## Uncharacterized protein (A0A287QII5) in Hordeum vulgare

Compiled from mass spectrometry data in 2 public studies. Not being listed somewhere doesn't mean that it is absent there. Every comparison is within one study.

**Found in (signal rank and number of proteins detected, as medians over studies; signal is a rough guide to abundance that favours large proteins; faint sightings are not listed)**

root [no. 750 of 1900 (1 study)]
root tip [no. 1100 of 3900 (1 study)]
shoot [no. 960 of 1800 (1 study)]

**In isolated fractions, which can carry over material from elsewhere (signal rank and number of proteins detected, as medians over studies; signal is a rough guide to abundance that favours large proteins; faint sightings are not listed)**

root tip, chromosomes [no. 640 of 3400 (1 study)]